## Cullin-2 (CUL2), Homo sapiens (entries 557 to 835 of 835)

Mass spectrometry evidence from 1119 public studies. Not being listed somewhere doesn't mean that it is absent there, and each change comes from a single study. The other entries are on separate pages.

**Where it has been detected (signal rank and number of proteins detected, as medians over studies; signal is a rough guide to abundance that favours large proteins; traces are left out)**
SKM-1 cells	no. 2500 of 6000 (1 study)
CD8+ T cells	no. 1700 of 2900 (1 study)
pluripotent stem cell-derived neurons	no. 2000 of 4100 (1 study)
AGS cells	no. 2300 of 5300 (3 studies, 2300 to 2400)
lung adenocarcinoma cells	no. 2700 of 7100 (2 studies, 2400 to 3000)
medulloblastoma	no. 2800 of 7700 (2 studies, 2700 to 2900)
LGG275 astrocytoma cells	no. 2300 of 5300 (1 study)
adipose tissue mast cells	no. 1700 of 3000 (1 study)
pancreatic islets	no. 2400 of 5800 (2 studies, 1700 to 3200)
PANC-1 and stellate cell co-culture	no. 1500 of 2200 (1 study)
bronchoalveolar lavage fluid	no. 2200 of 4600 (1 study)
3D bone model	no. 1900 of 3300 (1 study)
induced regulatory T cells	no. 1900 of 3500 (1 study)
ALL-SIL cells	no. 1900 of 3300 (1 study)
BT40 cells	no. 2200 of 4600 (1 study)
medulloblastoma tumor	no. 3000 of 8300 (1 study)
thymus	no. 1800 of 3100 (1 study)
ChiPS4 cells	no. 2000 of 3900 (1 study)
LP-1 cells	no. 2900 of 8100 (1 study)
articular chondrocytes	no. 2800 of 7200 (1 study)
MelJuSo cells	no. 2300 of 5000 (2 studies, 1900 to 2800)
mobilized peripheral blood CD34+ cells	no. 3000 of 8300 (1 study)
DLD-1 cells	no. 2900 of 7800 (4 studies, 2400 to 3400)
OE19 cells	no. 1900 of 3200 (1 study)
colon organoids	no. 2500 of 5400 (2 studies, 1400 to 3500)
kidney	no. 2200 of 4200 (4 studies, 2000 to 2700)
soleus muscle	no. 2300 of 4700 (2 studies, 1500 to 3100)
cardiac organoids	no. 2400 of 5200 (2 studies, 2200 to 2700)
CD4+ T cells	no. 3000 of 7700 (2 studies, 1900 to 4000)
NCI-H838 cells	no. 1900 of 3100 (1 study)
glioblastoma stem cells	no. 2000 of 3400 (1 study)
olfactory neuroepithelial cells	no. 1800 of 2900 (1 study)
RCC4 cells	no. 2700 of 6300 (1 study)
SK-N-BE(2)-C cells	no. 2300 of 4700 (1 study)
sputum	no. 1700 of 2600 (1 study)
olfactory mucosa	no. 2000 of 3300 (1 study)
primary hepatocytes	no. 2500 of 5400 (2 studies, 2400 to 2600)
U251 cells	no. 2800 of 6600 (2 studies, 2300 to 3300)
LUHMES cells	no. 2300 of 4700 (2 studies, 2200 to 2500)
nasal epithelium ALI culture	no. 2200 of 4300 (1 study)
dental pulp stem cells	no. 2300 of 4400 (1 study)
placental villi (Homo sapiens with Zika virus)	no. 1900 of 3200 (1 study)
femoral artery	no. 2100 of 3600 (1 study)
frontal lobe	no. 1900 of 2900 (1 study)
adrenal gland	no. 2900 of 6900 (2 studies, 2700 to 3000)
nasal epithelium ALI culture (Homo sapiens with Severe acute respiratory syndrome coronavirus 2)	no. 2300 of 4300 (1 study)
prostate cancer organoids	no. 2900 of 7100 (1 study)
colon submucosa/wall	no. 1900 of 3000 (1 study)
CD8+ CAR-T cells	no. 2800 of 6400 (1 study)
substantia nigra	no. 2500 of 5000 (2 studies, 1600 to 3300)
differentiated neurons	no. 2000 of 3200 (1 study)
skull bone marrow	no. 2300 of 4300 (1 study)
UPMM3 cells	no. 2000 of 3200 (1 study)
SW480 and SW620 cells	no. 2100 of 3700 (1 study)
SW48 cells	no. 2000 of 3400 (1 study)
WM239A cells	no. 3000 of 7200 (1 study)
SQ20B cells	no. 2000 of 3200 (1 study)
JSQ-3 cells	no. 2000 of 3300 (1 study)
iPSC-derived midbrain progenitor cells	no. 2900 of 6700 (1 study)
myotubes	no. 2100 of 3500 (2 studies, 1400 to 2800)
Panc-1 cells	no. 2800 of 6200 (6 studies, 1500 to 4000)
lung tumor	no. 2900 of 6600 (3 studies, 1400 to 3400)
anus	no. 1800 of 2600 (1 study)
mature monocyte-derived dendritic cells	no. 2200 of 3800 (1 study)
KMS-34 cells	no. 2400 of 4700 (1 study)
liver metastasis	no. 3000 of 7000 (1 study)
myocardium	no. 2800 of 6000 (1 study)
pelvis	no. 2600 of 5400 (1 study)
HMC3 cells	no. 3200 of 8100 (2 studies, 1900 to 4500)
C3A cells	no. 2100 of 3400 (1 study)
brain organoids (Homo sapiens with Oropouche virus)	no. 2600 of 5200 (1 study)
OCI cells	no. 1900 of 2900 (1 study)
HPB-ALL cells	no. 2000 of 3200 (1 study)
temporal lobe	no. 2200 of 3800 (1 study)
vertebra	no. 2700 of 5700 (1 study)
brown adipocytes	no. 2000 of 3100 (1 study)
thyroid gland	no. 2300 of 4100 (2 studies, 2100 to 2600)
parietal cortex	no. 2200 of 3700 (1 study)
CD34+ bone marrow cells	no. 2300 of 4100 (1 study)
SK-N-SH cells (Homo sapiens with Severe acute respiratory syndrome coronavirus 2)	no. 2500 of 4600 (1 study)
patient-derived glioblastoma cells	no. 2300 of 4100 (1 study)
HGEK-16 gingival keratinocytes (Homo sapiens with Aggregatibacter aphrophilus with Aggregatibacter actinomycetemcomitans)	no. 2100 of 3300 (1 study)
pancreas	no. 2900 of 6300 (2 studies, 2200 to 3700)
AML blasts	no. 2800 of 5800 (2 studies, 2400 to 3200)
peripheral blood leukemia cells	no. 2800 of 5600 (3 studies, 2100 to 3100)
adipose-derived stem cells	no. 2100 of 3100 (1 study)
HGEK-16 gingival keratinocytes (Homo sapiens with Aggregatibacter actinomycetemcomitans)	no. 2100 of 3300 (1 study)
A549-ACE2 cells (Homo sapiens with Severe acute respiratory syndrome-related coronavirus)	no. 2800 of 5700 (1 study)
cerebellum	no. 2300 of 3700 (3 studies, 1600 to 2300)
peripheral blood AML blasts	no. 2800 of 5500 (1 study)
cartilage chondrocytes	no. 2100 of 3100 (1 study)
HGEK-16 gingival keratinocytes (Homo sapiens with Aggregatibacter aphrophilus)	no. 2200 of 3300 (1 study)
interventricular septum	no. 2800 of 5400 (1 study)
A1847 cells	no. 2500 of 4400 (1 study)
muscle-tendon tissue	no. 2100 of 3000 (1 study)
HGEK-16 gingival keratinocytes	no. 2100 of 3100 (1 study)
epidermis of skin equivalent	no. 2300 of 3700 (1 study)
colorectal tumor	no. 3000 of 6100 (3 studies, 2500 to 3100)
HFF-1 cells (Homo sapiens with Monkeypox virus)	no. 2100 of 3000 (1 study)
iPSC-derived astrocytes	no. 3200 of 6900 (3 studies, 1600 to 4100)
cardiac microtissue	no. 2200 of 3300 (1 study)
intestinal organoid monolayers (Homo sapiens with microbial community)	no. 3100 of 6300 (1 study)
exocrine pancreas	no. 3000 of 5800 (2 studies, 2900 to 3100)
Huh7 xenograft tumor (Homo sapiens with Mus musculus)	no. 2600 of 4400 (1 study)
lung microvascular endothelial cells	no. 2700 of 4600 (1 study)
451Lu cells	no. 2500 of 4000 (1 study)
placental villi	no. 2200 of 3200 (1 study)
aortic valve	no. 2500 of 3800 (1 study)
head and neck squamous cell carcinoma tumor	no. 3800 of 9200 (1 study)
subcutaneous adipose tissue	no. 2800 of 4800 (2 studies, 2300 to 3200)
hepatocytes	no. 2700 of 4500 (5 studies, 2400 to 3500)
diffuse intrinsic pontine glioma cells	no. 2600 of 4100 (1 study)
skin tumor	no. 3300 of 6500 (1 study)
induced hepatocytes	no. 3100 of 5900 (1 study)
colon goblet cells	no. 3400 of 6800 (1 study)
jejunal enterocytes	no. 3200 of 6200 (1 study)
heart	no. 2700 of 4200 (1 study)
occipital cortex	no. 2600 of 3800 (1 study)
craniopharyngioma	no. 3000 of 5300 (1 study)
jejunal enteroids	no. 3400 of 6700 (1 study)
thoracic aorta	no. 3500 of 6800 (1 study)
transplanted colon organoids	no. 2900 of 4700 (1 study)
jejunal mucosa	no. 3400 of 6400 (1 study)
LS174T cells	no. 3300 of 6000 (1 study)
NBL-S cells	no. 2700 of 3900 (1 study)
peripheral blood leukocytes	no. 2800 of 4100 (1 study)
choroid plexus organoids	no. 3500 of 6300 (1 study)
stem cell-derived islets	no. 3000 of 4700 (1 study)
pelvis bone marrow	no. 3300 of 5500 (1 study)
EBC-1 cells	no. 3700 of 7100 (1 study)
vertebra bone marrow	no. 3300 of 5400 (1 study)
NT2-D1 cells	no. 3100 of 4800 (1 study)
carotid atherosclerotic plaque	no. 3000 of 4400 (1 study)
VL-17A cells	no. 3600 of 6100 (1 study)
tonsil	no. 3300 of 5000 (1 study)
blastocyst	no. 3600 of 5800 (1 study)
2-cell embryo	no. 3800 of 6100 (1 study)
telencephalic organoids	no. 3800 of 5900 (1 study)
N/TERT-1 keratinocytes	no. 4300 of 6900 (1 study)

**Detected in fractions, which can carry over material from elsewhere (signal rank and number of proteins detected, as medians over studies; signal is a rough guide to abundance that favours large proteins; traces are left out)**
Huh7 cells, cytoplasm	no. 340 of 5700 (1 study)
MDA-MB-231 cells, sheddome supernatant	no. 290 of 2100 (1 study)
K562 cells, NP-40-soluble fraction	no. 640 of 5400 (1 study)
HEK293 cells, cytosol	no. 590 of 3500 (1 study)
angular gyrus, sarkosyl-insoluble fraction	no. 640 of 4000 (1 study)
LNCaP cells, extracellular vesicles	no. 660 of 3800 (1 study)
PC-3 cells, extracellular vesicles	no. 670 of 3600 (1 study)
cerebral cortex, synaptoneurosomes	no. 840 of 5400 (1 study)
fibroblasts, cytosol	no. 950 of 6100 (1 study)
fibroblasts, cytosol (Homo sapiens with Murine respirovirus)	no. 950 of 5900 (1 study)
Expi293F cells, extracellular vesicles	no. 680 of 2900 (1 study)
PC-3 cells, membranes	no. 870 of 4600 (1 study)
RKO cells, culture medium	no. 620 of 2200 (1 study)
HBEC34-KT cells, culture medium	no. 960 of 5000 (1 study)
brain microvascular endothelial cells, extracellular vesicles	no. 740 of 2900 (1 study)
MDA-MB-231 cells, culture medium	no. 770 of 3000 (1 study)
angular gyrus, Sarkosyl-soluble fraction	no. 990 of 4000 (1 study)
HEK293F cells, cytosol	no. 840 of 2900 (1 study)
K562 cells, lysosomal insoluble fraction	no. 970 of 3600 (1 study)
Jurkat cells, extracellular vesicles	no. 1200 of 4600 (1 study)
IMR-90 cells, insoluble fraction	no. 1500 of 7300 (1 study)
lung cancer cell lines, culture medium	no. 1200 of 4100 (1 study)
brain white matter, myelin	no. 1300 of 4600 (1 study)
fibroblasts, nucleus	no. 1600 of 6600 (1 study)
fibroblasts, nucleus (Homo sapiens with Murine respirovirus)	no. 1600 of 6600 (1 study)
LS1034 cells, culture medium	no. 1600 of 5700 (1 study)
metastatic melanoma tissue, extracellular vesicles	no. 1600 of 6000 (1 study)
HEK293F cells, cytoplasm	no. 1700 of 5700 (1 study)
naive pluripotent stem cells, chromatin	no. 1700 of 5600 (1 study)
fibroblasts, organelles (Homo sapiens with Murine respirovirus)	no. 2000 of 6700 (1 study)
engineered vascular tissue, ECM-enriched extract (guanidine)	no. 2200 of 7800 (1 study)
engineered vascular tissue, soluble extract	no. 2300 of 8100 (1 study)

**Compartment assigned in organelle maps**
cytosol (UniProt gives nucleus)	U2OS cells, THP-1 cells, iNeurons, iPSC-CMs, A549 cells

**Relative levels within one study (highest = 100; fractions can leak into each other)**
thyroid cancer cells 100, kidney cancer cell lines 91, soft tissue cancer cell lines 75, ovary cancer cell lines 70, down to autonomic ganglia cancer cell lines 43
liver sinusoidal endothelial cells 100, hepatic stellate cells 54, hepatocytes 18, Kupffer cells 16
RKO cells 100, induced pluripotent stem cells 91, HT-29 cells 56
UT-7 cells 100, SET-2 cells 97, HEL92.1.7 cells 84, Kasumi-1 cells 80, down to NB4 cells 34
PH5CH hepatocytes 100, HLF cells 98, HuH-1 cells 90, HuH-6 cells 80, down to Hep3B cells 39
NCI-H2030 cells 100, BLM cells 79, Jurkat cells 66, A431 cells 55, down to NCI-H1975 cells 29
SW1990 cells 100, Panc 10.05 cells 68, HPAC cells 64, AsPC-1 cells 63, down to PANC-1 cells 53
PH5CM-LTb1 cells 100, PH5CH cells 96, PH5CH-LTm cells 95, HLF cells 95, down to Hep3B cells 38
KURAMOCHI cells 100, OVSAHO cells 81, ES-2 cells 78, JHOC-5 cells 64, down to NIH:OVCAR-3 cells 49
fractions of neural stem cells: cytosol 100, whole 92, nucleus 45
MOLM-16 cells 100, K562 cells 62, NOMO-1 cells 38
fractions of HEK293T cells: REEP5-positive ER membrane vesicles 100, whole 59, microsomes 53

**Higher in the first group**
human BT-549 breast cancer cells vs human MCF-10A breast epithelial cells; BT-549 triple-negative breast cancer cells vs non-tumorigenic MCF-10A cells: 2.2-fold (n=9)
human Calu-3 cells; SARS-CoV-2 infection (24 h) vs mock: 1.4-fold (n=3)
human cerebral organoids derived from stem cells; day 70 vs day 0 of differentiation: 1.4-fold (n=4)
human cerebral organoids derived from stem cells; day 120 vs day 0 of differentiation: 1.5-fold (n=4)
human DLD-1 colon cancer cells; 20 µM berberine vs DMSO control: 2.5-fold (n=3, technical repeats)
human DLD-1 colon cancer cells; 40 µM berberine vs DMSO control: 2.3-fold (n=3, technical repeats)
human HEK293T cells; cysteine-free medium vs complete medium (24 h): 1.5-fold (n=4)
human HEK293T cells; MG132 vs DMSO in cysteine-free medium: 2.3-fold (n=4)
human iPSC-derived NGN2-induced glial-free excitatory neurons (igNeurons) differentiated from iPSCs; day 40 neurons vs undifferentiated iPSCs: 1.8-fold (n=3)
human iPSC-derived cardiomyocytes; day 60 vs day 5 of maturation, wild type: 2-fold (n=3)
human iPSC-derived cardiomyocytes; day 60 vs day 5 of maturation, cTnC D65A mutant: 1.6-fold (n=3)
human iPSC-derived endothelial cells vs human induced pluripotent stem cells; iPSC-derived endothelial cells (day 21) vs undifferentiated iPSCs: 1.8-fold (n=3)
human KOLF2.1J iPSCs differentiated into neurons in culture; day 10 of neuronal differentiation vs undifferentiated iPSCs: 1.9-fold (n=5)
human KOLF2.1J iPSCs differentiated into neurons in culture; day 14 of neuronal differentiation vs undifferentiated iPSCs: 1.9-fold (n=5)
human KOLF2.1J iPSCs differentiated into neurons in culture; day 21 of neuronal differentiation vs undifferentiated iPSCs: 1.9-fold (n=5)
human KOLF2.1J iPSCs differentiated into neurons in culture; day 28 of neuronal differentiation vs undifferentiated iPSCs: 1.7-fold (n=5)
formalin-fixed paraffin-embedded liver tissue from patients with hepatocellular carcinoma; lymphocyte-rich hepatocellular carcinoma vs adjacent normal tissue: 1.5-fold (n=13)
monocyte-derived myeloid cells from healthy human blood donors vs monocytes from healthy human blood donors; M1 macrophages vs monocytes: 2.5-fold (n=3)
monocyte-derived myeloid cells from healthy human blood donors vs monocytes from healthy human blood donors; M2 macrophages vs monocytes: 2.7-fold (n=3)
human MDA-MB-231 breast cancer cells vs human MCF-10A breast epithelial cells; MDA-MB-231 triple-negative breast cancer cells vs non-tumorigenic MCF-10A cells: 2.7-fold (n=9)
human MO3.13 oligodendroglial cell line; PMA vs untreated: 1.6-fold (n=3)
extracellular vesicles secreted by human MOLM-14 acute myeloid leukemia cells; 100 nM crenolanib vs DMSO control: 1.3-fold (n=3)
monocyte-derived myeloid cells from healthy human blood donors; CAF-induced MDSC vs immature dendritic cells: 1.7-fold (n=3)
human PC3 prostate cancer cells vs human RWPE-1 benign prostate epithelial cells; PC3 prostate cancer cells vs benign RWPE-1 cells, both in MEM: 2.6-fold (n=3)
human RD embryonal rhabdomyosarcoma cells; STAU1 knockdown vs control: 1.9-fold (n=3)

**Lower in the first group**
angular gyrus of human brain, sarkosyl-insoluble fraction; Alzheimer's disease vs age-matched controls: 1.5-fold (n=44)
human neocortex-derived neuroepithelial stem cell cultures; 120 days of differentiation vs undifferentiated stem cells: 2-fold (n=2)
conditioned medium of human DiFi colorectal cancer cells; 3D bioreactor vs 2D plate culture, supermeres: quantified only in Supermere 2D (n=3)
crude chromatin fraction of human HEK293 cells; heat shock vs control: 1.6-fold (n=3)
human HMC3 microglial cells; narciclasine (24 h) vs DMSO: 1.7-fold (n=3)
human HT-29 colorectal adenocarcinoma cells; 25 µM mitragynine (24 h) vs DMSO vehicle: 1.5-fold (n=5)
human HT-29 colorectal adenocarcinoma cells; 50 µM mitragynine (24 h) vs DMSO vehicle: 2-fold (n=5)
human imBMEP-A immortalized bone marrow erythroid progenitor cells; day 7 vs day 0 of differentiation: 2.3-fold (n=8)
human NGN3-inducible iPSC-derived neurons (NGN3m line) differentiated in culture; day 5 vs day 3 of doxycycline-induced NGN3 differentiation: 1.7-fold (n=3)
human Ff-I01 iPSCs differentiated into hepatocyte-like cells in 2D culture; day 7 of differentiation vs day 0 iPSCs: 1.4-fold (n=3)
human Ff-I01 iPSCs differentiated into hepatocyte-like cells in 2D culture; day 11 of differentiation vs day 0 iPSCs: 1.6-fold (n=3)
human Ff-I01 iPSCs differentiated into hepatocyte-like cells in 2D culture; day 13 of differentiation vs day 0 iPSCs: 1.8-fold (n=3)
human Ff-I01 iPSCs differentiated into hepatocyte-like cells in 2D culture; day 17 of differentiation vs day 0 iPSCs: 2.7-fold (n=2)
human Ff-I01 iPSCs differentiated into hepatocyte-like cells in 2D culture; day 21 of differentiation vs day 0 iPSCs: 1.8-fold (n=3)
human MCF7 breast cancer cells; long-term estrogen-deprived (LTED) cells in their own estrogen-free medium vs parental cells in normal medium: 1.5-fold (n=3)
human MCF7 breast cancer cells; long-term estrogen deprivation vs parental regular medium: 1.6-fold (n=3)
human PaTu-8902 pancreatic cancer cells; 500 nM brequinar (7 days) vs DMSO: 1.3-fold (n=3)

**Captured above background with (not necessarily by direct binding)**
anti-FLAG pull-downs from human 293FT cells; FLAG-SPSB1 pull-down vs empty vector pull-down: quantified only in SPSB1 bait (n=4)
streptavidin pull-downs of biotinylated proteins from human Flp-In T-REx 293 cells expressing FLAG-TurboID constructs; FLAG-TurboID-UPF1 vs FLAG-TurboID alone, in SMG7 knockout cells: quantified only in UPF1 SMG7 KO (n=3)
affinity enrichments from human HEK293 cell extracts; NEDD8 bait vs empty beads: 530-fold (n=3)
affinity enrichments from human HEK293 cell extracts; pS65-NEDD8 bait vs empty beads: 370-fold (n=3)
affinity enrichments from human HEK293 cell extracts; non-hydrolyzable pS65-NEDD8 bait vs empty beads: 230-fold (n=3)
affinity enrichments from human HEK293 cell extracts; ubiquitin bait vs empty beads: 180-fold (n=3); this study has 2 more such comparisons
anti-HA pull-downs from human HEK293 cells; CPOX-HA pull-down vs mock: quantified only in CPOX-HA (n=4)
Strep-Tactin pull-downs from human HEK293T cell lysate; H1.2 pull-down vs empty beads: 19-fold (n=3)
Strep-Tactin pull-downs from human HEK293T cell lysate; ubiquitin pull-down vs empty beads: 5200-fold (n=3)
Strep-tag pull-downs from human HEK293T cell lysate with recombinant H1.2 bait vs Strep-tag pull-downs from human HEK293T cell lysate with no bait protein; H1.2 pull-down vs beads only: quantified only in H1.2 wild-type (n=3)
Strep-Tactin pull-downs from human HEK293T whole cell extract; Strep-tagged ubiquitin pull-down vs empty beads: 87-fold (n=3)
GFP-Trap pull-downs from human HEK293T cells transiently expressing split-Venus constructs; ARL6IP1-FAM134B heterodimer (V1-ARL6IP1/V2-FAM134B) pull-down vs Venus control: 2.3-fold (n=3)
anti-FLAG pull-downs from human HEK293T cells transiently transfected with 3xFLAG constructs; 3xFLAG-DIDO1 pull-down vs empty vector: quantified only in DIDO1 (n=3)
anti-FLAG pull-downs from human HEK293T cells transiently transfected with 3xFLAG constructs; 3xFLAG-DIDO3 pull-down vs empty vector: quantified only in DIDO3 (n=3)
anti-FLAG pull-downs from human HEK293T cells transiently transfected with 3xFLAG constructs; 3xFLAG-DIDO3 ΔSPOC pull-down vs empty vector: quantified only in DIDO3 ΔSPOC (n=3)
Af1521 macrodomain pull-downs from human HEK293T cells expressing YFP-PARP14 vs empty control-bead pull-downs from human HEK293T cells expressing YFP-PARP14; Af1521 beads vs empty beads, with wild-type PARP14 expressed: 2.3-fold (n=5, technical repeats)
Af1521 macrodomain pull-downs from human HEK293T cells expressing YFP-PARP14 vs empty control-bead pull-downs from human HEK293T cells expressing YFP-PARP14; Af1521 beads vs empty beads, with macrodomain 1 mutant PARP14 expressed: 2.1-fold (n=5, technical repeats)
anti-FLAG/STREP affinity purifications from human HEK293T cells; FLAG-STREP-Elongin-C/MYC-Elongin-B pull-down vs FLAG-STREP empty vector pull-down: quantified only in Elongin-C bait (n=3)
anti-FLAG pull-downs from mitochondria of human HEK293T cells; TOMM22-FLAG pull-down vs empty vector pull-down, both after tBu-PhoX crosslinking: quantified only in TOMM22-FLAG crosslinked (n=5)
anti-HA pull-downs from human HT29 colorectal cancer cells with doxycycline-induced transgene; POU5F1B-HA pull-down vs GFP control: 2.5-fold (n=3)
RNA-binding protein pull-downs from human Jurkat T cells co-incubated with EVs from RBE cells; EV RNA-tagged pull-down vs control, 3 h co-incubation: quantified only in EV RNA 3 h (n=3)
RNA-binding protein pull-downs from human Jurkat T cells co-incubated with EVs from RBE cells; EV RNA-tagged pull-down vs control, 5 h co-incubation: quantified only in EV RNA 5 h (n=3)
streptavidin pull-downs of biotin-labelled proteins from MALT1-knockout Jurkat cells reconstituted with UltraID constructs; UltraID-MALT1 wild type vs UltraID-P2A-MALT1 control: quantified only in UltraID-MALT1 wt (n=3)
streptavidin pull-downs of biotin-labelled proteins from MALT1-knockout Jurkat cells reconstituted with UltraID constructs; UltraID-MALT1 R518A vs UltraID-P2A-MALT1 control: quantified only in UltraID-MALT1 R518A (n=3)
StcE E447D mucin pull-downs from human K562 leukemia cell lysate vs human K562 leukemia cell lysate; StcE E447D pull-down vs unenriched lysate: 12-fold (n=3)
RIME pull-downs from human MCF-7 cells; TRIM24 pull-down vs IgG: 2.4-fold (n=4)
anti-FLAG pull-downs from human MDA-MB-231 cells; Flag-UBL3 pull-down vs Flag empty vector: 6.4-fold (n=3)
anti-FLAG pull-downs from human MDA-MB-231 cells; Flag-UBL3 pull-down vs Flag-UBL3 C113/114A mutant pull-down: 6.4-fold (n=3)
streptavidin pull-downs from patient-derived glioblastoma culture U3017MG; endocytosed biotinylated capture vs control capture, hypoxia: quantified only in Endocytosed hypoxia (n=3)
anti-FLAG pull-downs from human RCC4 cells; Flag-VHL pull-down vs control pull-down: quantified only in Flag-VHL (n=3)
streptavidin pull-downs from human U2OS Flp-In T-REx cells expressing TurboID fusions, induced with tetracycline for 24 h; TurboID-TAp53β pull-down vs TurboID alone: 2.9-fold (n=3)
streptavidin pull-downs from human U2OS Flp-In T-REx cells expressing TurboID fusions, induced with tetracycline for 24 h; TurboID-Δ40p53α pull-down vs TurboID alone: 6.2-fold (n=3)
streptavidin pull-downs from human U87MG glioma cells; endocytosed biotinylated capture vs control capture, hypoxia: 4.5-fold (n=3)

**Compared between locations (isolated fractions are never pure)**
Homo sapiens CD4+ T cells; nucleus vs cytosol, resting cells: 3.2-fold lower (n=3)
Homo sapiens CD4+ T cells; membrane/organelle fraction vs cytosol, resting cells: 2.4-fold lower (n=3)
cortical brain tissue of healthy adult humans; isolated cerebral vessels vs bulk cortical tissue: 2.6-fold lower (n=4)
Homo sapiens cultured cells; nucleus vs cytoplasm in mock-infected cells: 4.3-fold lower (n=4)
conditioned medium of human DiFi colorectal cancer cells; supermeres vs extracellular vesicle pellet, 3D culture: quantified only in EV pellet 3D (n=3)
Homo sapiens; fibroblasts vs iPSCs: 1.6-fold higher (n=3)
Homo sapiens foreskin fibroblasts; nuclear vs cytoplasmic fraction, mock-infected: 2-fold lower (n=3)
Homo sapiens HEK293F cells; nuclear fraction vs cytoplasmic fraction: 1.6-fold lower (n=4)
Homo sapiens; HepG2 cells vs PH5CH hepatocytes: 1.8-fold lower (n=3)
Homo sapiens; HT-29 cells vs iPSCs: 1.5-fold lower (n=3)
Homo sapiens; Huh-7 Lunet hepatoma cells vs HEK293 cells: 1.6-fold higher (n=4)
Homo sapiens; HUVECs vs iPSCs: 1.7-fold higher (n=3)
Homo sapiens; hiPS cells vs HEK293 cells, both carrying inducible KRAB-dCas9: 2.3-fold lower (n=3)
Homo sapiens; KURAMOCHI vs NIHOVCAR3 cells: 1.9-fold higher (n=6)
Homo sapiens; KURAMOCHI vs CAOV3 cells: 1.8-fold higher (n=6)
Homo sapiens; liver sinusoidal endothelial cells vs hepatocytes: 5.4-fold higher (n=3)
human neural stem cells; nucleus vs whole cell input: 1.9-fold lower (n=4)
human neural stem cells; nucleus vs cytosol: 2.2-fold lower (n=4)
Homo sapiens trophectoderm stem cells; extracellular vesicles vs whole cell lysate: 1.8-fold higher (n=6)

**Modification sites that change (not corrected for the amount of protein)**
K238 acetylation (Q13617): human HAP1 cells; HDAC3 knockout with catalytically inactive HDAC3 vs wild type: 1.4-fold higher (n=3)